== Sus scrofa ATP-dependent (S)-NAD(P)H-hydrate dehydratase isoform 2 (NP_001230351.1) ==

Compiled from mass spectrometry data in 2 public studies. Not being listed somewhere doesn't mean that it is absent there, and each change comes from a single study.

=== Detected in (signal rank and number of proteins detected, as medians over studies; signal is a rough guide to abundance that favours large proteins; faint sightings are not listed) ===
- heart: no. 620 of 1300 (2 studies, 540 to 690)
- triceps brachii muscle: no. 600 of 950 (1 study)
- skeletal muscle: no. 910 of 2100 (1 study)
- biceps femoris muscle: no. 620 of 910 (1 study)